**Plasma lipidome of mice bearing WM3000 melanoma xenografts: long-chain triglyceride ketogenic diet versus control diet**

Mice bearing xenografts of the NRAS-mutant human melanoma line WM3000 were fed either a control diet or a ketogenic diet based on long-chain triglycerides, with fat outweighing carbohydrate and protein combined eightfold. Such diets drive fat oxidation and ketone body production. Plasma lipids were quantified with a targeted triple-quadrupole panel in which triglycerides are named by one fatty acid and the combined remaining chains.

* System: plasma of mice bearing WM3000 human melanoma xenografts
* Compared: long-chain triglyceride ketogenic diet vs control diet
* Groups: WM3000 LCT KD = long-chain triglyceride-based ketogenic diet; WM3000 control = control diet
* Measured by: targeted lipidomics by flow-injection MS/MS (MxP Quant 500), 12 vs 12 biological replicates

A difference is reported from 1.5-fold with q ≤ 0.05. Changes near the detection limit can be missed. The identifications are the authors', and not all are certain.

Of 364 compounds tested, 208 were higher and 25 lower in “WM3000 LCT KD” than in “WM3000 control”.

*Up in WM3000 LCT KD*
* TG 18:0_32:0 — 28×, 12/12 agree
* TG 18:0_30:0 — 24×, 12/12 agree
* TG 18:0_30:1 — 22×, 12/12 agree
* TG 18:1_26:0 — 19×, 12/12 agree
* TG 18:2_28:0 — 18×, 12/12 agree
* TG 18:1_28:1 — 16×, 12/12 agree
* TG 16:0_28:1 — 15×, 12/12 agree
* TG 18:0_32:2 — 14×, 12/12 agree
* TG 18:0_32:1 — 14×, 12/12 agree
* TG 14:0_34:0 — 14×, 12/12 agree
* TG 18:2_30:0 — 12×, 12/12 agree
* TG 18:3_32:0 — 12×, 12/12 agree
* TG 18:3_30:0 — 11×, 12/12 agree
* TG 18:3_34:0 — 11×, 12/12 agree
* TG 16:0_32:0 — 9.9×, 12/12 agree
* TG 14:0_36:1 — 9.3×, 12/12 agree
* TG 18:0_34:2 — 9×, 12/12 agree
* TG 18:2_30:1 — 8.7×, 12/12 agree
* TG 18:1_30:0 — 8.7×, 12/12 agree
* TG 17:1_36:4 — 8.3×, 12/12 agree
* TG 16:0_34:0 — 8×, 12/12 agree
* TG 18:1_30:2 — 7.3×, 12/12 agree
* TG 18:0_34:3 — 7.3×, 12/12 agree
* TG 18:2_32:0 — 7×, 12/12 agree
* TG 16:0_30:2 — 6.8×, 12/12 agree
* TG 18:3_36:1 — 6.5×, 12/12 agree
* TG 18:2_34:0 — 6.5×, 12/12 agree
* TG 16:0_36:5 — 6.5×, 12/12 agree
* TG 18:2_36:0 — 6.5×, 12/12 agree
* TG 14:0_34:1 — 6.3×, 12/12 agree
* TG 18:2_38:6 — 6.3×, 12/12 agree
* TG 14:0_36:4 — 6.2×, 12/12 agree
* TG 20:5_34:2 — 6.1×, 12/12 agree
* TG 22:6_32:0 — 5.9×, 12/12 agree
* TG 18:3_36:3 — 5.9×, 12/12 agree
* TG 18:1_30:1 — 5.9×, 12/12 agree
* TG 20:4_36:4 — 5.7×, 12/12 agree
* TG 18:3_34:2 — 5.7×, 12/12 agree
* TG 18:1_32:3 — 5.6×, 12/12 agree
* TG 17:1_36:5 — 5.6×, 12/12 agree
* TG 18:2_33:0 — 5.6×, 12/12 agree
* TG 20:4_30:0 — 5.5×, 12/12 agree
* TG 17:1_38:6 — 5.5×, 12/12 agree
* TG 18:3_32:1 — 5.4×, 12/12 agree
* TG 16:0_32:3 — 5.4×, 12/12 agree
* TG 20:5_36:3 — 5.4×, 12/12 agree
* TG 14:0_36:3 — 5.3×, 12/12 agree
* TG 18:0_36:3 — 5.3×, 12/12 agree
* TG 22:6_34:2 — 5.1×, 12/12 agree
* TG 20:0_32:4 — 5×, 12/12 agree
* TG 14:0_34:2 — 5×, 12/12 agree
* TG 18:2_34:4 — 5×, 12/12 agree
* TG 16:0_36:6 — 5×, 12/12 agree
* TG 20:4_36:3 — 4.9×, 12/12 agree
* TG 18:3_34:1 — 4.9×, 12/12 agree
* TG 20:4_34:0 — 4.8×, 12/12 agree
* TG 20:4_32:0 — 4.8×, 12/12 agree
* TG 16:0_38:6 — 4.8×, 12/12 agree
* SM 18:1;O2/18:0 — 4.8×, 12/12 agree
* TG 16:0_36:4 — 4.8×, 12/12 agree
* TG 22:6_34:3 — 4.8×, 12/12 agree
* TG 20:5_34:0 — 4.7×, 12/12 agree
* TG 20:5_34:1 — 4.7×, 12/12 agree
* TG 18:1_31:0 — 4.6×, 12/12 agree
* TG 16:0_40:8 — 4.6×, 12/12 agree
* TG 18:3_34:3 — 4.4×, 12/12 agree
* TG 20:4_36:5 — 4.4×, 12/12 agree
* TG 18:0_36:4 — 4.4×, 12/12 agree
* TG 18:2_32:2 — 4.4×, 12/12 agree
* TG 18:1_32:0 — 4.3×, 12/12 agree
* TG 18:2_38:5 — 4.3×, 12/12 agree
* TG 18:1_33:0 — 4.3×, 12/12 agree
* TG 14:0_35:1 — 4.2×, 12/12 agree
* TG 18:2_34:3 — 4.2×, 12/12 agree
* TG 14:0_32:2 — 4.2×, 12/12 agree
* TG 17:1_34:3 — 4.1×, 12/12 agree
* TG 17:2_34:3 — 4.1×, 12/12 agree
* TG 18:1_36:6 — 4.1×, 12/12 agree
* TG 18:0_36:5 — 4.1×, 12/12 agree
* TG 18:2_36:5 — 4×, 12/12 agree
* TG 18:2_36:1 — 4×, 12/12 agree
* TG 18:0_36:2 — 3.9×, 12/12 agree
* TG 16:0_32:1 — 3.8×, 12/12 agree
* TG 20:2_32:0 — 3.8×, 12/12 agree
* TG 18:1_36:0 — 3.7×, 12/12 agree
* TG 20:4_34:2 — 3.6×, 12/12 agree
* TG 22:6_34:1 — 3.6×, 12/12 agree
* TG 18:1_36:5 — 3.5×, 12/12 agree
* TG 20:5_36:2 — 3.5×, 12/12 agree
* TG 20:4_34:3 — 3.5×, 12/12 agree
* TG 18:2_36:3 — 3.5×, 12/12 agree
* TG 18:2_34:2 — 3.5×, 12/12 agree
* TG 18:2_35:3 — 3.4×, 12/12 agree
* TG 16:0_35:1 — 3.4×, 12/12 agree
* TG 22:4_32:0 — 3.4×, 12/12 agree
* SM 18:1;O2/16:1;O — 3.4×, 12/12 agree
* TG 16:1_28:0 — 3.3×, 12/12 agree
* TG 18:2_35:1 — 3.3×, 12/12 agree
* TG 16:0_40:7 — 3.3×, 12/12 agree
* TG 16:0_33:1 — 3.3×, 12/12 agree
* TG 18:3_36:2 — 3.3×, 12/12 agree
* TG 20:3_36:5 — 3.2×, 12/12 agree
* PC 34:2 — 3.2×, 12/12 agree
* TG 17:2_36:3 — 3.1×, 12/12 agree
* TG 20:4_32:2 — 3×, 12/12 agree
* TG 18:2_32:1 — 3×, 11/12 agree
* TG 16:0_34:4 — 3×, 12/12 agree
* TG 18:3_38:5 — 3×, 12/12 agree
* TG 20:1_32:0 — 3×, 12/12 agree
* TG 14:0_36:2 — 3×, 12/12 agree
* SM 18:1;O2/18:1 — 3×, 12/12 agree
* TG 16:0_34:1 — 3×, 12/12 agree
* TG 16:0_32:2 — 2.9×, 12/12 agree
* TG 16:1_32:0 — 2.9×, 12/12 agree
* TG 18:1_36:4 — 2.9×, 12/12 agree
* TG 17:0_34:2 — 2.9×, 12/12 agree
* TG 16:0_40:6 — 2.9×, 12/12 agree
* TG 18:0_38:6 — 2.9×, 12/12 agree
* TG 16:1_36:5 — 2.9×, 12/12 agree
* TG 14:0_35:2 — 2.8×, 11/12 agree
* TG 22:6_32:1 — 2.8×, 12/12 agree
* TG 20:4_34:1 — 2.8×, 12/12 agree
* CE 18:2 — 2.7×, 12/12 agree
* TG 18:2_33:2 — 2.7×, 12/12 agree
* TG 16:0_38:5 — 2.7×, 12/12 agree
* TG 18:2_33:1 — 2.7×, 12/12 agree
* TG 20:0_34:1 — 2.7×, 12/12 agree
* TG 20:0_32:3 — 2.7×, 12/12 agree
* TG 16:0_38:7 — 2.7×, 12/12 agree
* TG 18:2_34:1 — 2.6×, 12/12 agree
* TG 17:0_32:1 — 2.6×, 12/12 agree
* PC O-34:3 — 2.6×, 12/12 agree
* TG 18:2_36:4 — 2.6×, 12/12 agree
* TG 18:2_38:4 — 2.6×, 12/12 agree
* TG 22:4_34:2 — 2.5×, 12/12 agree
* SM 18:1;O2/14:1;O — 2.5×, 12/12 agree
* TG 14:0_38:5 — 2.5×, 12/12 agree
* LPC 18:2 — 2.5×, 12/12 agree
* TG 18:1_33:3 — 2.5×, 11/12 agree
* TG 17:0_34:3 — 2.5×, 12/12 agree
* TG 16:1_34:0 — 2.5×, 11/12 agree
* TG 20:1_34:0 — 2.5×, 12/12 agree
* TG 18:1_34:4 — 2.4×, 11/12 agree
* TG 17:1_38:5 — 2.4×, 12/12 agree
* TG 20:4_36:2 — 2.4×, 12/12 agree
* TG 18:1_32:2 — 2.4×, 11/12 agree
* TG 18:2_35:2 — 2.4×, 12/12 agree
* TG 18:1_38:6 — 2.3×, 12/12 agree
* TG 17:1_36:3 — 2.3×, 12/12 agree
* TG 16:0_33:2 — 2.3×, 11/12 agree
* TG 17:0_36:3 — 2.3×, 12/12 agree
* PC O-32:2 — 2.3×, 12/12 agree
* TG 17:0_34:1 — 2.2×, 12/12 agree
* PC O-34:2 — 2.2×, 12/12 agree
* TG 16:0_36:3 — 2.2×, 12/12 agree
* TG 20:4_32:1 — 2.2×, 12/12 agree
* TG 16:0_38:1 — 2.2×, 12/12 agree
* TG 16:1_36:4 — 2.2×, 11/12 agree
* TG 18:1_38:5 — 2.2×, 12/12 agree
* SM 18:1;O2/16:0 — 2.1×, 12/12 agree
* TG 17:0_36:4 — 2.1×, 12/12 agree
* PC 36:2 — 2.1×, 12/12 agree
* DG 18:1_18:2 — 2×, 12/12 agree
* TG 22:5_32:0 — 2×, 12/12 agree
* TG 18:2_36:2 — 2×, 12/12 agree
* CE 18:3 — 2×, 12/12 agree
* TG 17:2_34:2 — 2×, 11/12 agree
* TG 16:0_35:3 — 1.9×, 11/12 agree
* SM 18:1;O2/16:1 — 1.9×, 12/12 agree
* TG 18:3_36:4 — 1.9×, 12/12 agree
* SM 18:1;O2/26:0 — 1.9×, 12/12 agree
* TG 18:1_36:1 — 1.9×, 11/12 agree
* PC 30:0 — 1.9×, 12/12 agree
* PC O-36:5 — 1.9×, 12/12 agree
* TG 20:3_32:0 — 1.9×, 11/12 agree
* PC 32:3 — 1.9×, 12/12 agree
* Cer 18:1;O2/18:0 — 1.9×, 12/12 agree
* LPC 28:1 — 1.9×, 12/12 agree
* PC O-30:2 — 1.8×, 12/12 agree
* TG 18:1_36:3 — 1.8×, 11/12 agree
* PC 38:0 — 1.8×, 12/12 agree
* TG 18:1_34:3 — 1.8×, 11/12 agree
* PC O-36:2 — 1.7×, 12/12 agree
* TG 22:5_34:2 — 1.7×, 12/12 agree
* TG 20:1_30:1 — 1.7×, 11/12 agree
* HexCer 18:1;O2/18:1 — 1.7×, 12/12 agree
* PC 42:1 — 1.7×, 12/12 agree
* TG 16:0_37:3 — 1.7×, 10/12 agree
* PC 28:1 — 1.7×, 12/12 agree
* TG 16:0_34:3 — 1.7×, 11/12 agree
* Hex3Cer 18:1;O2/22:0 — 1.7×, 11/12 agree
* SM 18:1;O2/24:1;O — 1.6×, 12/12 agree
* TG 16:0_34:2 — 1.6×, 11/12 agree
* TG 18:1_38:7 — 1.6×, 12/12 agree
* TG 18:0_38:7 — 1.6×, 12/12 agree
* TG 14:0_38:4 — 1.6×, 12/12 agree
* CE 22:6 — 1.6×, 12/12 agree
* TG 20:1_32:2 — 1.6×, 11/12 agree
* PC O-36:0 — 1.6×, 12/12 agree
* TG 18:1_33:2 — 1.5×, 10/12 agree
* SM 18:1;O2/22:1;O — 1.5×, 12/12 agree
* Hex3Cer 18:1;O2/18:0 — 1.5×, 12/12 agree
* HexCer 18:1;O2/18:0 — 1.5×, 12/12 agree
* TG 18:1_35:3 — 1.5×, 10/12 agree
* Hex3Cer 18:1;O2/16:0 — 1.5×, 12/12 agree
* PC O-38:6 — 1.5×, 12/12 agree
* Hex2Cer 18:1;O2/18:0 — 1.5×, 12/12 agree
* PC 42:2 — 1.5×, 12/12 agree

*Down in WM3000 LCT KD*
* PC O-42:2 — 2.7×, 12/12 agree
* LPC 16:1 — 2.6×, 12/12 agree
* HexCer 18:1;O2/24:1 — 2.5×, 12/12 agree
* PC 40:5 — 2.5×, 12/12 agree
* Cer 18:1;O2/24:1 — 2.4×, 12/12 agree
* TG 16:1_36:2 — 2.3×, 12/12 agree
* Hex2Cer 18:1;O2/24:1 — 2.3×, 12/12 agree
* TG 16:1_38:3 — 2.1×, 12/12 agree
* PC 38:5 — 2×, 12/12 agree
* CE 16:1 — 1.9×, 12/12 agree
* Cer 18:2;O2/24:1 — 1.9×, 12/12 agree
* TG 20:3_34:1 — 1.8×, 12/12 agree
* PC 32:1 — 1.8×, 12/12 agree
* LPC 20:3 — 1.8×, 12/12 agree
* TG 16:1_38:4 — 1.8×, 12/12 agree
* PC O-42:0 — 1.8×, 12/12 agree
* TG 20:3_32:1 — 1.8×, 12/12 agree
* PC O-42:1 — 1.7×, 12/12 agree
* CE 22:5 — 1.7×, 12/12 agree
* HexCer 18:1;O2/23:0 — 1.6×, 12/12 agree
* DG 17:0_18:1 — 1.6×, 12/12 agree
* PC 40:3 — 1.6×, 12/12 agree
* HexCer 18:1;O2/22:0 — 1.6×, 12/12 agree
* HexCer 18:1;O2/16:0 — 1.5×, 12/12 agree
* DG 18:1_18:1 — 1.5×, 12/12 agree

Triglycerides rich in saturated chains, such as TG 18:0_32:0 and TG 18:0_30:0, show the largest rises. The falls include palmitoleate-containing species (LPC 16:1, CE 16:1, TG 16:1_36:2), consistent with less de novo lipogenesis on a carbohydrate-poor diet, together with several 24:1 ceramides and hexosylceramides.